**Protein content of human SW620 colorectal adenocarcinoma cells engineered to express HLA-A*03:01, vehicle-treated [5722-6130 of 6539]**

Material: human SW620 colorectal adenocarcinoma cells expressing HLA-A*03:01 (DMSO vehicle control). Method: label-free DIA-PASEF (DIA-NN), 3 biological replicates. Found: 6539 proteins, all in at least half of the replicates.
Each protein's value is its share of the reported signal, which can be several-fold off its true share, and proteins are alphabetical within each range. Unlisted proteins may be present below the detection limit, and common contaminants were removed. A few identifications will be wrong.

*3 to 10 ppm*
- Lysosomal cobalamin transporter ABCD4 (ABCD4)
- Short-chain specific acyl-CoA dehydrogenase, mitochondrial (ACADS)
- Actin maturation protease (ACTMAP)
- Disintegrin and metalloproteinase domain-containing protein 15 (ADAM15)
- Probable inactive tRNA-specific adenosine deaminase-like protein 3 (ADAT3)
- Arf-GAP with GTPase, ANK repeat and PH domain-containing protein 1 (AGAP1)
- Angiogenic factor with G patch and FHA domains 1 (AGGF1)
- Protein argonaute-3 (AGO3)
- Aryl hydrocarbon receptor (AHR)
- A-kinase anchor protein 13 (AKAP13)
- 5-aminolevulinate synthase, non-specific, mitochondrial (ALAS1)
- Aldehyde dehydrogenase 1A1 (ALDH1A1)
- Nucleic acid dioxygenase ALKBH1 (ALKBH1)
- Activating molecule in BECN1-regulated autophagy protein 1 (AMBRA1)
- Aminomethyltransferase, mitochondrial (AMT)
- Ankyrin repeat domain-containing protein 13A (ANKRD13A)
- Ankyrin repeat domain-containing protein 27 (ANKRD27)
- Ankyrin repeat and SAM domain-containing protein 3 (ANKS3)
- AP-3 complex subunit mu-2 (AP3M2)
- AP-4 complex subunit beta-1 (AP4B1)
- AP-4 complex subunit epsilon-1 (AP4E1)
- Amyloid beta precursor protein binding family B member 2 (APBB2)
- Arf-GAP with Rho-GAP domain, ANK repeat and PH domain-containing protein 3 (ARAP3)
- Rho GTPase-activating protein 23 (ARHGAP23)
- Rho GTPase-activating protein 45 (ARHGAP45)
- Rho GTPase-activating protein 8 (ARHGAP8)
- Rho GDP-dissociation inhibitor 2 (ARHGDIB)
- Rho guanine nucleotide exchange factor 10 (ARHGEF10)
- AT-rich interactive domain-containing protein 4A (ARID4A)
- Armadillo repeat-containing X-linked protein 5 (ARMCX5)
- ATPase family AAA domain-containing protein 2B (ATAD2B)
- Cyclic AMP-dependent transcription factor ATF-7 (ATF7)
- Autophagy-related protein 9A (ATG9A)
- Phospholipid-transporting ATPase IF (ATP11B)
- Attractin (ATRN)
- Ataxin-1-like (ATXN1L)
- Cell death regulator Aven (AVEN)
- N-acetyllactosaminide beta-1,3-N-acetylglucosaminyltransferase 2 (B3GNT2)
- Ubiquitin carboxyl-terminal hydrolase BAP1 (BAP1)
- HMG box transcription factor BBX (BBX)
- BCLAF1 and THRAP3 family member 3 (BCLAF3)
- Protein bicaudal D homolog 1 (BICD1)
- RecQ-like DNA helicase BLM (BLM)
- BLOC-1-related complex subunit 6 (BORCS6)
- Bisphosphoglycerate mutase (BPGM)
- Bromodomain-containing protein 9 (BRD9)
- Bromodomain and PHD finger-containing protein 3 (BRPF3)
- BTB/POZ domain-containing protein 2 (BTBD2)
- Biotinidase (BTD)
- Uncharacterized protein C19orf47 (C19orf47)
- Protein C1orf43 (C1orf43)
- Mitochondrial protein C2orf69 (C2orf69)
- Calcium/calmodulin-dependent protein kinase type 1 (CAMK1)
- Calcium/calmodulin-dependent protein kinase type II subunit alpha (CAMK2A)
- Caspase-9 (CASP9)
- Caveolin-2 (CAV2)
- Chromobox protein homolog 2 (CBX2)
- Coiled-coil domain-containing protein 117 (CCDC117)
- Coiled-coil domain-containing protein 71L (CCDC71L)
- Coiled-coil domain-containing protein 82 (CCDC82)
- Coiled-coil domain-containing protein 97 (CCDC97)
- Cyclin-T2 (CCNT2)
- M-phase inducer phosphatase 3 (CDC25C)
- Cell division cycle-associated protein 2 (CDCA2)
- CDK5 regulatory subunit-associated protein 2 (CDK5RAP2)
- Chromodomain Y-like protein 2 (CDYL2)
- Centromere protein N (CENPN)
- Centrosome-associated protein CEP250 (CEP250)
- Centrosomal protein of 85 kDa (CEP85)
- Ceramide synthase 5 (CERS5)
- Centrin-3 (CETN3)
- Beta-chimaerin (CHN2)
- Cytosolic iron-sulfur assembly component 3 (CIAO3)
- Calcium and integrin-binding protein 1 (CIB1)
- Protein CLEC16A (CLEC16A)
- Dual specificity protein kinase CLK2 (CLK2)
- COMM domain-containing protein 1 (COMMD1)
- COMM domain-containing protein 8 (COMMD8)
- Beta/gamma crystallin domain-containing protein 2 (CRYBG2)
- Very large A-kinase anchor protein (CRYBG3)
- Casein kinase I isoform gamma-2 (CSNK1G2)
- Pre-mRNA-splicing factor CWC25 homolog (CWC25)
- Cytochrome b5 reductase 4 (CYB5R4)
- Dynactin subunit 3 (DCTN3)
- DCN1-like protein 3 (DCUN1D3)
- Diacylglycerol O-acyltransferase 1 (DGAT1)
- Dehydrogenase/reductase SDR family member 13 (DHRS13)
- DmX-like protein 1 (DMXL1)
- DnaJ homolog subfamily B member 2 (DNAJB2)
- DnaJ homolog subfamily C member 30, mitochondrial (DNAJC30)
- Dipeptidase 1 (DPEP1)
- Dystrobrevin beta (DTNB)
- E3 ubiquitin-protein ligase DTX3L (DTX3L)
- Cytoplasmic dynein 2 intermediate chain 2 (DYNC2I2)
- Erythroid differentiation-related factor 1 (EDRF1)
- Egl nine homolog 1 (EGLN1)
- Very long chain fatty acid elongase 1 (ELOVL1)
- BRCA2-interacting transcriptional repressor EMSY (EMSY)
- Ephrin type-B receptor 3 (EPHB3)
- Epoxide hydrolase 4 (EPHX4)
- Epiplakin (EPPK1)
- N-acetyltransferase ESCO2 (ESCO2)
- Exocyst complex component 6B (EXOC6B)
- Exostosin-2 (EXT2)
- Protein FAM118A (FAM118A)
- Protein FAM168A (FAM168A)
- Protein FAM98C (FAM98C)
- F-box/LRR-repeat protein 6 (FBXL6)
- F-box only protein 28 (FBXO28)
- IgG receptor FcRn large subunit p51 (FCGRT)
- F-BAR and double SH3 domains protein 2 (FCHSD2)
- Ferredoxin-2, mitochondrial (FDX2)
- Ferrochelatase, mitochondrial (FECH)
- Protein fem-1 homolog B (FEM1B)
- FGFR1 oncogene partner 2 (FGFR1OP2)
- Folliculin (FLCN)
- Fibronectin (FN1)
- Formin-binding protein 1 (FNBP1)
- Forkhead box protein P4 (FOXP4)
- Protein FRA10AC1 (FRA10AC1)
- FXYD domain-containing ion transport regulator 6 (FXYD6)
- Fizzy-related protein homolog (FZR1)
- N-acetylgalactosamine-6-sulfatase (GALNS)
- GATA zinc finger domain-containing protein 1 (GATAD1)
- Glutamyl-tRNA(Gln) amidotransferase subunit C, mitochondrial (GATC)
- GRIP and coiled-coil domain-containing protein 1 (GCC1)
- Glycerophosphodiester phosphodiesterase 1 (GDE1)
- Lysophospholipase D GDPD1 (GDPD1)
- Guided entry of tail-anchored proteins factor 1 (GET1)
- ADP-ribosylation factor-binding protein GGA3 (GGA3)
- DNA replication complex GINS protein PSF2 (GINS2)
- Protein GPR107 (GPR107)
- Glutathione S-transferase C-terminal domain-containing protein (GSTCD)
- GTP-binding protein 2 (GTPBP2)
- GTP-binding protein 8 (GTPBP8)
- G2 and S phase-expressed protein 1 (GTSE1)
- Methyltransferase HEMK2 (HEMK2)
- Probable E3 ubiquitin-protein ligase HERC1 (HERC1)
- Homeobox protein Hox-B8 (HOXB8)
- BLOC-2 complex member HPS5 (HPS5)
- Inhibitor of Bruton tyrosine kinase (IBTK)
- Intraflagellar transport protein 140 homolog (IFT140)
- Intraflagellar transport protein 43 homolog (IFT43)
- Intraflagellar transport protein 46 homolog (IFT46)
- Intraflagellar transport protein 88 homolog (IFT88)
- Insulin-like growth factor 1 receptor (IGF1R)
- Insulin-like growth factor-binding protein 2 (IGFBP2)
- Insulin-like growth factor-binding protein 4 (IGFBP4)
- Insulin-like growth factor-binding protein 6 (IGFBP6)
- Inhibitor of growth protein 1 (ING1)
- Inositol-trisphosphate 3-kinase A (ITPKA)
- Histone acetyltransferase KAT2A (KAT2A)
- Ketohexokinase (KHK)
- Kelch-like protein 11 (KLHL11)
- Kelch-like protein 9 (KLHL9)
- DNA ligase 4 (LIG4)
- LIM domain-containing protein 1 (LIMD1)
- Serine/threonine-protein kinase LMTK2 (LMTK2)
- DISP complex protein LRCH3 (LRCH3)
- Leucine-rich repeat and calponin homology domain-containing protein 4 (LRCH4)
- Low-density lipoprotein receptor-related protein 5 (LRP5)
- Leucine-rich repeat-containing protein 1 (LRRC1)
- Leucine-rich repeat-containing protein 42 (LRRC42)
- Volume-regulated anion channel subunit LRRC8D (LRRC8D)
- LysM and putative peptidoglycan-binding domain-containing protein 2 (LYSMD2)
- Mastermind-like protein 2 (MAML2)
- Mannosyl-oligosaccharide 1,2-alpha-mannosidase IA (MAN1A1)
- Epididymis-specific alpha-mannosidase (MAN2B2)
- Mitogen-activated protein kinase kinase kinase kinase 3 (MAP4K3)
- E3 ubiquitin-protein ligase MARCHF6 (MARCHF6)
- Serine/threonine-protein kinase greatwall (MASTL)
- Myc-associated zinc finger protein (MAZ)
- MTOR-associated protein MEAK7 (MEAK7)
- Myocyte-specific enhancer factor 2D (MEF2D)
- Protein N-lysine methyltransferase METTL21A (METTL21A)
- Beta-1,3-N-acetylglucosaminyltransferase manic fringe (MFNG)
- Alpha-1,3-mannosyl-glycoprotein 4-beta-N-acetylglucosaminyltransferase B (MGAT4B)
- [F-actin]-monooxygenase MICAL1 (MICAL1)
- Mid1-interacting protein 1 (MID1IP1)
- Protein MIS12 homolog (MIS12)
- E3 ubiquitin-protein ligase makorin-1 (MKRN1)
- Cobalamin trafficking protein CblD (MMADHC)
- Vacuolar fusion protein MON1 homolog A (MON1A)
- Myb/SANT-like DNA-binding domain-containing protein 2 (MSANTD2)
- E3 ubiquitin-protein ligase MSL2 (MSL2)
- Macrophage-stimulating protein receptor (MST1R)
- Metal-response element-binding transcription factor 2 (MTF2)
- Mitochondrial fission regulator 1 (MTFR1)
- Mitochondrial ribosome-associated GTPase 1 (MTG1)
- Myotubularin (MTM1)
- Myotubularin-related protein 10 (MTMR10)
- Myotubularin-related protein 12 (MTMR12)
- Myotubularin-related protein 9 (MTMR9)
- Mitochondrial nucleoid-associated protein 1 (MTNAP1)
- 5-taurinomethyluridine-[tRNA] synthase subunit MTO1, mitochondrial (MTO1)
- Protein MTSS 2 (MTSS2)
- Unconventional myosin-X (MYO10)
- Unconventional myosin-Vb (MYO5B)
- Myelin regulatory factor (MYRF)
- N-acylethanolamine-hydrolyzing acid amidase (NAAA)
- NAD kinase (NADK)
- Alpha-N-acetylglucosaminidase (NAGLU)
- Neuron navigator 1 (NAV1)
- Nuclear receptor coactivator 2 (NCOA2)
- Nuclear receptor coactivator 7 (NCOA7)
- Natural cytotoxicity triggering receptor 3 ligand 1 (NCR3LG1)
- Nuclear distribution protein nudE-like 1 (NDEL1)
- NADH dehydrogenase [ubiquinone] 1 beta subcomplex subunit 8, mitochondrial (NDUFB8)
- Serine/threonine-protein kinase Nek1 (NEK1)
- Neugrin (NGRN)
- NHL repeat-containing protein 3 (NHLRC3)
- Magnesium transporter NIPA1 (NIPA1)
- Glycylpeptide N-tetradecanoyltransferase 2 (NMT2)
- Protein NPAT (NPAT)
- GATOR1 complex protein NPRL3 (NPRL3)
- Iron-sulfur cluster transfer protein NUBPL (NUBPL)
- Nucleobindin-1 (NUCB1)
- 8-oxo-dGDP phosphatase NUDT18 (NUDT18)
- Outer dense fiber protein 2 (ODF2)
- Centriole and centriolar satellite protein OFD1 (OFD1)
- Origin recognition complex subunit 1 (ORC1)
- OTU domain-containing protein 4 (OTUD4)
- Transmembrane prolyl 4-hydroxylase (P4HTM)
- Protein mono-ADP-ribosyltransferase PARP14 (PARP14)
- Protein mono-ADP-ribosyltransferase PARP4 (PARP4)
- Polycomb group RING finger protein 1 (PCGF1)
- PCNA-associated factor (PCLAF)
- [Pyruvate dehydrogenase (acetyl-transferring)] kinase isozyme 2, mitochondrial (PDK2)
- PDZ and LIM domain protein 3 (PDLIM3)
- Peroxisomal trans-2-enoyl-CoA reductase (PECR)
- Peroxisomal membrane protein PEX13 (PEX13)
- Peroxisomal targeting signal 2 receptor (PEX7)
- 6-phosphofructo-2-kinase/fructose-2,6-bisphosphatase 4 (PFKFB4)
- Phosphoglycerate kinase 2 (PGK2)
- Phosphatase and actin regulator 2 (PHACTR2)
- PHD finger protein 21A (PHF21A)
- 5-phosphohydroxy-L-lysine phospho-lyase (PHYKPL)
- PRKCA-binding protein (PICK1)
- Phosphatidylinositol N-acetylglucosaminyltransferase subunit A (PIGA)
- Phosphatidylinositol 4,5-bisphosphate 3-kinase catalytic subunit alpha isoform (PIK3CA)
- 1-phosphatidylinositol 3-phosphate 5-kinase (PIKFYVE)
- Protein PIMREG (PIMREG)
- E3 ubiquitin-protein ligase Praja-1 (PJA1)
- Phospholipase B-like 1 (PLBD1)
- Pleckstrin homology domain-containing family J member 1 (PLEKHJ1)
- Patatin-like phospholipase domain-containing protein 2 (PNPLA2)
- Calcium-independent phospholipase A2-gamma (PNPLA8)
- Protein O-mannose kinase (POMK)
- Ribonuclease P/MRP protein subunit POP5 (POP5)
- Protection of telomeres protein 1 (POT1)
- Protein phosphatase 1H (PPM1H)
- Apoptosis-stimulating of p53 protein 1 (PPP1R13B)
- Serine/threonine-protein phosphatase 2B catalytic subunit beta isoform (PPP3CB)
- Serine/threonine-protein phosphatase 2B catalytic subunit gamma isoform (PPP3CC)
- Phosphatidylinositol 3,4,5-trisphosphate-dependent Rac exchanger 1 protein (PREX1)
- cAMP-dependent protein kinase catalytic subunit PRKX (PRKX)
- PH and SEC7 domain-containing protein 4 (PSD4)
- Proteasome subunit beta type-9 (PSMB9)
- Protein prenyltransferase alpha subunit repeat-containing protein 1 (PTAR1)
- Pentatricopeptide repeat-containing protein 2, mitochondrial (PTCD2)
- Phosphatidylinositol 3,4,5-trisphosphate 3-phosphatase and dual-specificity protein phosphatase PTEN (PTEN)
- Prostate tumor-overexpressed gene 1 protein (PTOV1)
- Tyrosine-protein phosphatase non-receptor type 9 (PTPN9)
- Receptor-type tyrosine-protein phosphatase F (PTPRF)
- Receptor-type tyrosine-protein phosphatase kappa (PTPRK)
- tRNA pseudouridine synthase-like 1 (PUSL1)
- PX domain-containing protein kinase-like protein (PXK)
- R3H and coiled-coil domain-containing protein 1 (R3HCC1)
- Prenylated Rab acceptor protein 1 (RABAC1)
- Rab GTPase-binding effector protein 2 (RABEP2)
- Rab GTPase-activating protein 1-like (RABGAP1L)
- Cell cycle checkpoint protein RAD17 (RAD17)
- DNA repair protein RAD51 homolog 1 (RAD51)
- RAD51-associated protein 1 (RAD51AP1)
- DNA repair protein RAD51 homolog 2 (RAD51B)
- Ral GTPase-activating protein subunit alpha-1 (RALGAPA1)
- Ran-binding protein 6 (RANBP6)
- Ran guanine nucleotide release factor (RANGRF)
- Ras association domain-containing protein 7 (RASSF7)
- RanBP-type and C3HC4-type zinc finger-containing protein 1 (RBCK1)
- Putative ribosome-binding factor A, mitochondrial (RBFA)
- Ribokinase (RBKS)
- Probable RNA-binding protein 18 (RBM18)
- DNA-binding protein RFX5 (RFX5)
- Regulatory factor X-associated protein (RFXAP)
- RIMS-binding protein 2 (RIMBP2)
- Receptor-interacting serine/threonine-protein kinase 4 (RIPK4)
- E3 ubiquitin-protein ligase RNF130 (RNF130)
- E3 ubiquitin-protein ligase RNF170 (RNF170)
- E3 ubiquitin-protein ligase RNF31 (RNF31)
- E3 ubiquitin-protein ligase RNF5 (RNF5)
- RING-box protein 2 (RNF7)
- Ras-related protein R-Ras (RRAS)
- RWD domain-containing protein 2B (RWDD2B)
- Histone deacetylase complex subunit SAP30 (SAP30)
- Spindle assembly abnormal protein 6 homolog (SASS6)
- Protein SCAI (SCAI)
- Sex comb on midleg-like protein 2 (SCML2)
- Sodium channel protein type 5 subunit alpha (SCN5A)
- Secernin-3 (SCRN3)
- Vesicle-trafficking protein SEC22a (SEC22A)
- Sentrin-specific protease 2 (SENP2)
- Sentrin-specific protease 6 (SENP6)
- Sphingosine-1-phosphate phosphatase 1 (SGPP1)
- SH2 domain-containing adapter protein B (SHB)
- NAD-dependent protein deacetylase sirtuin-2 (SIRT2)
- Ski-like protein (SKIL)
- Solute carrier family 12 member 9 (SLC12A9)
- Sialin (SLC17A5)
- Sodium-dependent phosphate transporter 2 (SLC20A2)
- Mitochondrial glutathione transporter SLC25A40 (SLC25A40)
- Sodium/hydrogen exchanger 1 (SLC9A1)
- Sodium/hydrogen exchanger 6 (SLC9A6)
- Sorting nexin-19 (SNX19)
- Son of sevenless homolog 1 (SOS1)
- Ankyrin repeat domain-containing protein SOWAHC (SOWAHC)
- Sperm-associated antigen 1 (SPAG1)
- Sperm-associated antigen 5 (SPAG5)
- Kinetochore protein Spc24 (SPC24)
- Spindle and centriole-associated protein 1 (SPICE1)
- Spindlin-2A (SPIN2A/SPIN2B)
- Protein sprouty homolog 1 (SPRY1)
- Squalene monooxygenase (SQLE)
- Serine/threonine-protein kinase 25 (STK25)
- Serine/threonine-protein kinase 35 (STK35)
- Stonin-2 (STON2)
- Syntaxin-1A (STX1A)
- Syntaxin-binding protein 4 (STXBP4)
- Syntaxin-binding protein 5 (STXBP5)
- STAGA complex 65 subunit gamma (SUPT7L)
- TGF-beta-activated kinase 1 and MAP3K7-binding protein 2 (TAB2)
- TGF-beta-activated kinase 1 and MAP3K7-binding protein 3 (TAB3)
- Transcriptional adapter 1 (TADA1)
- Transcriptional adapter 2-beta (TADA2B)
- Serine/threonine-protein kinase TAO3 (TAOK3)
- Protein TASOR 2 (TASOR2)
- Deoxyribonuclease TATDN3 (TATDN3)
- TBC1 domain family member 2B (TBC1D2B)
- Transcription elongation factor A protein-like 1 (TCEAL1)
- G/T mismatch-specific thymine DNA glycosylase (TDG)
- Tudor domain-containing protein 7 (TDRD7)
- Testis-expressed protein 2 (TEX2)
- TCF3 fusion partner (TFPT)
- Transforming growth factor beta-1 proprotein (TGFB1)
- Transforming growth factor-beta-induced protein ig-h3 (TGFBI)
- Trimethylguanosine synthase (TGS1)
- Tight junction-associated protein 1 (TJAP1)
- TLE family member 5 (TLE5)
- Transmembrane protein 102 (TMEM102)
- Transmembrane protein 106C (TMEM106C)
- Transmembrane protein 131 (TMEM131)
- Transmembrane protein 181 (TMEM181)
- Transmembrane protein 47 (TMEM47)
- Protein O-mannosyl-transferase TMTC3 (TMTC3)
- Tenascin (TNC)
- TNFAIP3-interacting protein 1 (TNIP1)
- Trophoblast glycoprotein (TPBG)
- Two pore channel protein 2 (TPCN2)
- TNF receptor-associated factor 6 (TRAF6)
- Trafficking protein particle complex subunit 12 (TRAPPC12)
- Trafficking protein particle complex subunit 2 (TRAPPC2/TRAPPC2B)
- E3 ubiquitin-protein ligase TRIM13 (TRIM13)
- Tripartite motif-containing protein 2 (TRIM2)
- tRNA:m(4)X modification enzyme TRM13 homolog (TRMT13)
- Tetratricopeptide repeat protein 12 (TTC12)
- Tetratricopeptide repeat protein 17 (TTC17)
- E3 ubiquitin-protein ligase TTC3 (TTC3)
- Transcription termination factor 1 (TTF1)
- Alpha-tocopherol transfer protein-like (TTPAL)
- Gamma-tubulin complex component 6 (TUBGCP6)
- Thioredoxin domain-containing protein 15 (TXNDC15)
- Peroxisomal leader peptide-processing protease (TYSND1)
- tRNA wybutosine-synthesizing protein 5 (TYW5)
- Ubiquitin-associated domain-containing protein 1 (UBAC1)
- Ubiquitin-like protein 7 (UBL7)
- Ubinuclein-2 (UBN2)
- Ubiquitin domain-containing protein 2 (UBTD2)
- 2-hydroxyacylsphingosine 1-beta-galactosyltransferase (UGT8)
- Protein unc-119 homolog A (UNC119)
- Cytochrome b-c1 complex subunit 6, mitochondrial (UQCRH)
- Ubiquitin carboxyl-terminal hydrolase 1 (USP1)
- Ubiquitin carboxyl-terminal hydrolase 25 (USP25)
- Ubiquitin carboxyl-terminal hydrolase 32 (USP32)
- Ubiquitin carboxyl-terminal hydrolase 42 (USP42)
- UDP-glucuronic acid decarboxylase 1 (UXS1)
- Transcription cofactor vestigial-like protein 4 (VGLL4)
- Vitamin K epoxide reductase complex subunit 1 (VKORC1)
- Vacuolar ATPase assembly protein VMA12 (VMA12)
- Vacuolar ATPase assembly protein VMA22 (VMA22)
- Vacuolar protein sorting-associated protein 37B (VPS37B)
- WD repeat-containing protein 47 (WDR47)
- WD repeat-containing protein 7 (WDR7)
- Protein wntless homolog (WLS)
- AN1-type zinc finger protein 5 (ZFAND5)
- Zinc finger protein 64 (ZFP64)
- Zinc finger FYVE domain-containing protein 1 (ZFYVE1)
- Zinc fingers and homeoboxes protein 1 (ZHX1)
- Zinc finger protein with KRAB and SCAN domains 8 (ZKSCAN8)
- Zinc finger protein 106 (ZNF106)
- Zinc finger protein OZF (ZNF146)
- Zinc finger protein 281 (ZNF281)
- Zinc finger protein 385A (ZNF385A)
- Zinc finger protein 511 (ZNF511)
- Zinc finger protein 816 (ZNF816)
- Zinc finger protein 92 (ZNF92)
- Box C/D snoRNA protein 1 (ZNHIT6)
- Zinc finger SWIM domain-containing protein 8 (ZSWIM8)
- Outer kinetochore KNL1 complex subunit ZWINT (ZWINT)
- Protein zyg-11 homolog B (ZYG11B)